SSRP1-A – FACT complex subunit SSRP1-A in Oryza sativa

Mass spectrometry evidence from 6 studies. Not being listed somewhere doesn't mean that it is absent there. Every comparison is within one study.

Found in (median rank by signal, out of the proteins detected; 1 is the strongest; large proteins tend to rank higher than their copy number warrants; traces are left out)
- leaf (Oryza sativa with Magnaporthe oryzae)	#1500 of 2300 (1 study)
- shoot	#2400 of 4300 (1 study)
- shoot (Oryza sativa with Rhizoctonia solani)	#2500 of 4300 (1 study)
- leaf	#3300 of 6200 (5 studies, 770 to 4700)